# Canis lupus ERMP1, Endoplasmic reticulum metallopeptidase 1

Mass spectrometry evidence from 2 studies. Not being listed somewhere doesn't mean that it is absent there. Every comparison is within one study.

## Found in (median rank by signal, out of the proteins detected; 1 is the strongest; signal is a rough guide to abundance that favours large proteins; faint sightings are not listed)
  endothelial colony-forming cells; #2600 of 7200 (1 study)

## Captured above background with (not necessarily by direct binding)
  anti-GFP pull-downs from MDCK-C7 cells expressing tagged human claudins or GFP; claudin 11 pull-down vs GFP alone: 2.3x (n=4)
  anti-GFP pull-downs from MDCK-C7 cells expressing tagged human claudins or GFP; claudin 15 pull-down vs GFP alone: 2.2x (n=4)
  anti-GFP pull-downs from MDCK-C7 cells expressing tagged human claudins or GFP; claudin 5 pull-down vs GFP alone: 10x (n=4)